**Caenorhabditis elegans gstk-2 – Glutathione s-transferase kappa 2 [Q18973]**

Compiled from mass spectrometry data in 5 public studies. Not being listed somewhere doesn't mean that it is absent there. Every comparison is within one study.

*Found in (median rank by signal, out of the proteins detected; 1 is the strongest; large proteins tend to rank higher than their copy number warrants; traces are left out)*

  dauer larva | rank 870 of 3100 (1 study)
  young adult | rank 3000 of 5200 (2 studies, 3000 to 3100)

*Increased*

  insoluble fraction of lysate from non-synchronized hsp-17 deletion Caenorhabditis elegans heated at 37 °C; added Sip1 vs no added chaperone: 5.5x (n=4)
  whole adult C. elegans worms; day 15 vs day 1 of adulthood, wild type: 1.8x (n=4)

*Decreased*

  whole daf-2(e1370) mutant Caenorhabditis elegans larvae; L3 larvae (exiting dauer) vs dauer larvae: 76x (n=3)
  soluble fraction of lysate from non-synchronized hsp-17 deletion Caenorhabditis elegans heated at 37 °C; added Sip1 vs no added chaperone: 1.7x (n=4)
  1-day-old adult Caenorhabditis elegans sek-1 mutant worms; cisplatin (300 ug/ml, 6 h) vs untreated, in sek-1 mutants: 2.7x (n=4)